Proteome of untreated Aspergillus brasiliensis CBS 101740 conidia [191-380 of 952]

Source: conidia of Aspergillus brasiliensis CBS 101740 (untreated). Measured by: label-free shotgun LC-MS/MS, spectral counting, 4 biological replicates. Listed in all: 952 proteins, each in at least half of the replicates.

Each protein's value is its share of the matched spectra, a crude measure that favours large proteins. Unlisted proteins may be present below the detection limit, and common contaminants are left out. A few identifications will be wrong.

Symbol	Name	Abundance (%)	Detected in
RPS1	Small ribosomal subunit protein eS1	0.12	4/4
ASPBRDRAFT_117387	Inorganic pyrophosphatase	0.11	4/4
ASPBRDRAFT_59357	RRM domain-containing protein	0.11	4/4
ASPBRDRAFT_412521	Vacuolar proton pump subunit B	0.11	4/4
ASPBRDRAFT_205622	Ribosomal protein S13p/S18e	0.11	4/4
ASPBRDRAFT_29283	Non-repetitive nucleoporin	0.11	4/4
ASPBRDRAFT_40890	NAD-dependent epimerase/dehydratase domain-containing protein	0.11	4/4
ASPBRDRAFT_66284	Eukaryotic translation initiation factor 2 subunit gamma	0.11	4/4
ASPBRDRAFT_178093	BTB domain transcription factor	0.11	4/4
ASPBRDRAFT_31532	60S ribosomal protein L27	0.11	4/4
ASPBRDRAFT_42598	Peptidyl-prolyl cis-trans isomerase	0.11	4/4
ASPBRDRAFT_145702	Carrier domain-containing protein	0.11	4/4
ASPBRDRAFT_40949	GTP-binding nuclear protein	0.11	4/4
ASPBRDRAFT_205847	Large ribosomal subunit protein uL18 C-terminal eukaryotes domain-containing protein	0.11	4/4
ASPBRDRAFT_118387	Protein transport protein SEC23	0.11	4/4
ASPBRDRAFT_190464	UDP-glucose 4-epimerase	0.11	4/4
ASPBRDRAFT_41871	Large ribosomal subunit protein uL6 alpha-beta domain-containing protein	0.1	4/4
ASPBRDRAFT_187593	proline--tRNA ligase	0.1	4/4
ASPBRDRAFT_40340	60S ribosomal protein L20	0.1	4/4
ASPBRDRAFT_75586	Aspartate aminotransferase	0.1	4/4
ASPBRDRAFT_116680	C-1-tetrahydrofolate synthase, cytoplasmic	0.099	3/4
ASPBRDRAFT_195873	MIF4G domain-containing protein	0.099	4/4
ASPBRDRAFT_47350	RNA helicase	0.097	4/4
TIF32	Eukaryotic translation initiation factor 3 subunit A	0.097	4/4
ASPBRDRAFT_59581	Jacalin-type lectin domain-containing protein	0.097	4/4
ASPBRDRAFT_55768	Pre-mRNA-splicing ATP-dependent RNA helicase PRP28	0.096	4/4
ASPBRDRAFT_191639	Ubiquitin carboxyl-terminal hydrolase	0.096	4/4
ASPBRDRAFT_58086	glycine--tRNA ligase	0.096	4/4
ASPBRDRAFT_27695	Calnexin	0.096	3/4
ASPBRDRAFT_45871	Ketol-acid reductoisomerase, mitochondrial	0.096	4/4
ASPBRDRAFT_126966	Enoyl reductase (ER) domain-containing protein	0.095	4/4
ASPBRDRAFT_186543	Uncharacterized protein	0.095	4/4
ASPBRDRAFT_44893	26S proteasome regulatory subunit 6A	0.094	4/4
ASPBRDRAFT_163630	Short-chain dehydrogenase	0.094	4/4
ASPBRDRAFT_195684	FACT complex subunit	0.094	4/4
ASPBRDRAFT_659363	Nucleosome assembly protein	0.092	4/4
ASPBRDRAFT_31085	Mitochondrial outer membrane protein porin	0.091	4/4
ASPBRDRAFT_39460	Superoxide dismutase	0.089	4/4
ASPBRDRAFT_194500	PABS domain-containing protein	0.089	4/4
ASPBRDRAFT_112510	PCI domain-containing protein	0.088	4/4
ASPBRDRAFT_33715	S-(hydroxymethyl)glutathione dehydrogenase	0.087	4/4
ASPBRDRAFT_511333	Isocitrate dehydrogenase	0.086	4/4
ASPBRDRAFT_190948	PCI domain-containing protein	0.086	4/4
ASPBRDRAFT_45203	Dienelactone hydrolase domain-containing protein	0.086	4/4
ASPBRDRAFT_37727	Phosphotransferase	0.086	4/4
ASPBRDRAFT_42584	Inosine-5'-monophosphate dehydrogenase	0.085	4/4
ASPBRDRAFT_123840	14-3-3 domain-containing protein	0.085	4/4
ASPBRDRAFT_133004	4-aminobutyrate aminotransferase	0.083	4/4
ASPBRDRAFT_128516	AAA+ ATPase domain-containing protein	0.083	4/4
ASPBRDRAFT_71910	ATP-dependent RNA helicase FAL1	0.083	4/4
ASPBRDRAFT_208488	glutamine--fructose-6-phosphate transaminase (isomerizing)	0.083	4/4
ASPBRDRAFT_194611	Spermatogenesis-associated protein 20-like TRX domain-containing protein	0.082	4/4
MET3	Sulfate adenylyltransferase	0.082	4/4
ASPBRDRAFT_69377	Importin subunit alpha	0.08	4/4
ASPBRDRAFT_134507	Uncharacterized protein	0.079	4/4
ASPBRDRAFT_131303	Enoyl reductase (ER) domain-containing protein	0.079	4/4
ASPBRDRAFT_55425	D-lactate dehydratase	0.079	4/4
ASPBRDRAFT_115553	Rab GDP dissociation inhibitor	0.079	4/4
ASPBRDRAFT_120956	leucine--tRNA ligase	0.079	4/4
ASPBRDRAFT_137439	Phospho-2-dehydro-3-deoxyheptonate aldolase	0.079	4/4
ASPBRDRAFT_51403	Structural maintenance of chromosomes protein	0.077	4/4
ASPBRDRAFT_46187	O-methylsterigmatocystin oxidoreductase	0.077	4/4
ASPBRDRAFT_41588	Tubulin beta chain	0.077	4/4
ASPBRDRAFT_122007	Glycerol-3-phosphate dehydrogenase	0.076	4/4
ASPBRDRAFT_118215	Phosphoribosylformylglycinamidine synthase	0.076	4/4
ASPBRDRAFT_278438	BSD domain-containing protein	0.076	4/4
ASPBRDRAFT_170790	AB hydrolase-1 domain-containing protein	0.076	4/4
ASPBRDRAFT_55138	40S ribosomal protein S17	0.076	4/4
ASPBRDRAFT_198794	Protein kinase domain-containing protein	0.076	4/4
ASPBRDRAFT_195114	Small ribosomal subunit protein uS15 N-terminal domain-containing protein	0.076	4/4
ASPBRDRAFT_75673	Saccharopine dehydrogenase	0.075	4/4
INT6	Eukaryotic translation initiation factor 3 subunit E	0.075	4/4
ASPBRDRAFT_30009	PWWP domain-containing protein	0.074	4/4
ASPBRDRAFT_53717	MHD domain-containing protein	0.073	4/4
ASPBRDRAFT_42462	Small ribosomal subunit protein uS10 domain-containing protein	0.073	4/4
ASPBRDRAFT_57053	Nucleoside diphosphate kinase	0.073	4/4
ASPBRDRAFT_205603	Pre-mRNA-splicing factor RSE1	0.073	4/4
ASPBRDRAFT_193598	RuvB-like helicase	0.072	4/4
ASPBRDRAFT_73682	60S ribosomal protein L7A	0.072	4/4
ASPBRDRAFT_49174	Beta-lactamase-related domain-containing protein	0.072	4/4
ASPBRDRAFT_155725	DM2 domain-containing protein	0.072	4/4
ASPBRDRAFT_28578	Enoyl reductase (ER) domain-containing protein	0.07	4/4
ASPBRDRAFT_63028	Large ribosomal subunit protein uL22	0.07	4/4
ASPBRDRAFT_123323	Aspartate--tRNA ligase, cytoplasmic	0.069	4/4
ASPBRDRAFT_51827	Probable acetate kinase	0.069	4/4
ASPBRDRAFT_186957	Large ribosomal subunit protein uL15/eL18 domain-containing protein	0.069	4/4
ASPBRDRAFT_56991	Cytochrome b-c1 complex subunit 2, mitochondrial	0.069	4/4
ASPBRDRAFT_665186	Coronin	0.067	4/4
ASPBRDRAFT_129332	Isocitrate dehydrogenase	0.067	4/4
ASPBRDRAFT_36649	NADP-dependent oxidoreductase domain-containing protein	0.067	4/4
ASPBRDRAFT_122481	FAD/NAD(P)-binding domain-containing protein	0.067	4/4
ASPBRDRAFT_51127	ATP-dependent DNA helicase CHL1	0.067	4/4
ASPBRDRAFT_184765	Phosphoglycerate dehydrogenase	0.067	4/4
ASPBRDRAFT_174744	Coatomer subunit beta	0.067	4/4
ASPBRDRAFT_51932	Structural maintenance of chromosomes protein	0.066	4/4
ASPBRDRAFT_452865	Uncharacterized protein	0.066	4/4
ASPBRDRAFT_31397	Phosphatase PP2A regulatory subunit A/Splicing factor 3B subunit 1-like HEAT repeat domain-containing protein	0.066	4/4
ASPBRDRAFT_142001	K Homology domain-containing protein	0.066	4/4
ASPBRDRAFT_198517	Eukaryotic translation initiation factor 3 subunit D	0.066	4/4
ASPBRDRAFT_129408	40S ribosomal protein S19	0.066	3/4
ASPBRDRAFT_125061	2,3-bisphosphoglycerate-independent phosphoglycerate mutase	0.066	4/4
ASPBRDRAFT_666527	NAD-dependent epimerase/dehydratase domain-containing protein	0.066	4/4
ASPBRDRAFT_116868	V-type proton ATPase catalytic subunit A	0.065	4/4
ASPBRDRAFT_35918	Nuclear pore protein	0.064	3/4
ASPBRDRAFT_26215	Ribosomal protein L35Ae	0.064	4/4
ASPBRDRAFT_203769	saccharopepsin	0.063	4/4
ASPBRDRAFT_119327	Pyruvate dehydrogenase E1 component subunit beta	0.062	4/4
ASPBRDRAFT_131017	CENP-V/GFA domain-containing protein	0.062	4/4
ASPBRDRAFT_125845	Galactokinase	0.061	4/4
ASPBRDRAFT_165149	Succinate--CoA ligase	0.061	4/4
ASPBRDRAFT_39116	Xaa-Pro dipeptidyl-peptidase C-terminal domain-containing protein	0.061	4/4
ASPBRDRAFT_52938	6-phosphogluconolactonase	0.061	4/4
ASPBRDRAFT_114682	26S proteasome regulatory subunit 8 homolog	0.06	4/4
ASPBRDRAFT_127322	Mannose-6-phosphate isomerase	0.059	4/4
ASPBRDRAFT_420389	STI1 domain-containing protein	0.059	4/4
ASPBRDRAFT_117349	Mannitol-1-phosphate 5-dehydrogenase	0.059	4/4
ASPBRDRAFT_39296	Coatomer subunit delta	0.059	4/4
ASPBRDRAFT_129535	Phosphotransferase	0.059	4/4
ASPBRDRAFT_48399	tRNA-binding domain-containing protein	0.058	4/4
ASPBRDRAFT_199197	Large ribosomal subunit protein uL23 N-terminal domain-containing protein	0.058	4/4
ASPBRDRAFT_120976	Elongation factor 1-beta	0.058	4/4
ASPBRDRAFT_249788	K Homology domain-containing protein	0.058	4/4
ASPBRDRAFT_171236	DUF676 domain-containing protein	0.058	4/4
ASPBRDRAFT_186548	Ribosomal protein eL8/eL30/eS12/Gadd45 domain-containing protein	0.058	3/4
ASPBRDRAFT_671079	Actin-related protein 2	0.058	4/4
ASPBRDRAFT_30720	RuvB-like helicase	0.057	4/4
ASPBRDRAFT_178676	VWFA domain-containing protein	0.057	4/4
ASPBRDRAFT_30847	FAD/NAD(P)-binding domain-containing protein	0.056	4/4
ASPBRDRAFT_46616	glutamine--tRNA ligase	0.056	4/4
ASPBRDRAFT_197155	Mannitol 2-dehydrogenase	0.056	4/4
ASPBRDRAFT_77378	KOW domain-containing protein	0.056	4/4
ASPBRDRAFT_43348	cAMP-dependent protein kinase regulatory subunit	0.056	4/4
ASPBRDRAFT_37634	Peptidase M20 dimerisation domain-containing protein	0.055	4/4
ASPBRDRAFT_33243	J domain-containing protein	0.055	3/4
ASPBRDRAFT_38605	40S ribosomal protein S14	0.055	4/4
ASPBRDRAFT_42964	RNA helicase	0.055	4/4
ASPBRDRAFT_455429	Aldehyde dehydrogenase	0.055	4/4
ASPBRDRAFT_112213	RNA helicase	0.055	3/4
ASPBRDRAFT_47879	Prohibitin	0.055	4/4
ASPBRDRAFT_171794	Probable threonine--tRNA ligase, cytoplasmic	0.055	4/4
ASPBRDRAFT_81985	DJ-1/PfpI domain-containing protein	0.055	4/4
ASPBRDRAFT_70467	Dienelactone hydrolase	0.055	4/4
ASPBRDRAFT_136066	Bactericidal permeability-increasing protein	0.054	4/4
ASPBRDRAFT_127254	ATP-dependent RNA helicase DED1	0.053	3/4
ASPBRDRAFT_548344	peptidylprolyl isomerase	0.053	3/4
ASPBRDRAFT_125285	dihydroneopterin aldolase	0.053	4/4
TIF34	Eukaryotic translation initiation factor 3 subunit I	0.052	4/4
ASPBRDRAFT_130005	Short-chain dehydrogenase	0.052	4/4
ASPBRDRAFT_41524	ADP-ribosylation factor	0.052	4/4
ASPBRDRAFT_57964	26S proteasome regulatory subunit 4 homolog	0.052	4/4
ASPBRDRAFT_150537	ER membrane protein complex subunit 1	0.052	4/4
ASPBRDRAFT_196573	Mannose-1-phosphate guanyltransferase	0.052	4/4
ASPBRDRAFT_42099	RRM domain-containing protein	0.052	4/4
ASPBRDRAFT_36090	J domain-containing protein	0.051	3/4
ASPBRDRAFT_191107	Elongation factor 1-alpha	0.051	4/4
ASPBRDRAFT_51015	NIPSNAP domain-containing protein	0.051	4/4
ASPBRDRAFT_116002	aspartyl aminopeptidase	0.051	4/4
ASPBRDRAFT_46365	2-methylcitrate dehydratase	0.05	4/4
ASPBRDRAFT_176823	D-xylose 1-dehydrogenase (NADP(+), D-xylono-1,5-lactone-forming)	0.049	4/4
ASPBRDRAFT_37781	60S ribosomal protein L21	0.049	4/4
ASPBRDRAFT_45288	Ubiquitin carboxyl-terminal hydrolase	0.049	3/4
ASPBRDRAFT_131651	Mannosyl-oligosaccharide glucosidase	0.049	4/4
ASPBRDRAFT_114959	dihydrolipoyllysine-residue succinyltransferase	0.049	4/4
ASPBRDRAFT_405588	cAMP-dependent protein kinase	0.049	4/4
ASPBRDRAFT_53918	RNB domain-containing protein	0.048	3/4
ASPBRDRAFT_157151	glutamate--tRNA ligase	0.048	3/4
ASPBRDRAFT_117170	Nudix hydrolase domain-containing protein	0.048	3/4
ASPBRDRAFT_42762	EDC4-like protein pdc1 beta-propeller domain-containing protein	0.048	4/4
ASPBRDRAFT_57527	Tubulin alpha chain	0.048	4/4
ASPBRDRAFT_43883	NADH dehydrogenase [ubiquinone] flavoprotein 1, mitochondrial	0.048	4/4
ASPBRDRAFT_54314	Peptidase S8/S53 domain-containing protein	0.048	4/4
ASPBRDRAFT_51768	26S proteasome regulatory subunit 6B homolog	0.048	4/4
ASPBRDRAFT_54107	PhoD-like phosphatase domain-containing protein	0.048	3/4
ASPBRDRAFT_50009	Sialidase domain-containing protein	0.048	4/4
ASPBRDRAFT_136807	Phosphotransferase	0.048	4/4
ASPBRDRAFT_65403	valine--tRNA ligase	0.047	3/4
ASPBRDRAFT_38459	RCC1-like domain-containing protein	0.047	4/4
ASPBRDRAFT_117004	Integral membrane bound transporter domain-containing protein	0.046	4/4
ASPBRDRAFT_37647	Histone H2A	0.046	4/4
ASPBRDRAFT_54978	ATP synthase subunit 4	0.046	4/4
ASPBRDRAFT_123590	Uncharacterized protein	0.046	4/4
ASPBRDRAFT_51778	Proteasome subunit alpha type	0.046	4/4
ASPBRDRAFT_51846	Prephenate dehydrogenase	0.046	4/4
ASPBRDRAFT_128245	Actin-related protein 2/3 complex subunit	0.046	4/4
ASPBRDRAFT_48888	40S ribosomal protein S24	0.046	3/4
ASPBRDRAFT_29199	Eukaryotic translation initiation factor 3 subunit F	0.046	3/4
ASPBRDRAFT_49283	Actin binding protein	0.046	3/4
ASPBRDRAFT_78426	Uncharacterized protein	0.046	4/4
ASPBRDRAFT_37760	asparagine--tRNA ligase	0.046	4/4
ASPBRDRAFT_122411	DNA damage-binding protein 1	0.045	4/4